== Oryctolagus cuniculus GLYAT, Glycine N-acyltransferase ==

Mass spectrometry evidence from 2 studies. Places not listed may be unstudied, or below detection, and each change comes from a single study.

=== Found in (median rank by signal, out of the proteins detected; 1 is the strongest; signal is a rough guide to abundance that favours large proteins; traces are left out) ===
• liver — no. 230 of 1100 (1 study)
• liver (Oryctolagus cuniculus with Rabbit haemorrhagic disease virus) — no. 260 of 1200 (1 study)
• heart left ventricle — no. 1600 of 4300 (1 study)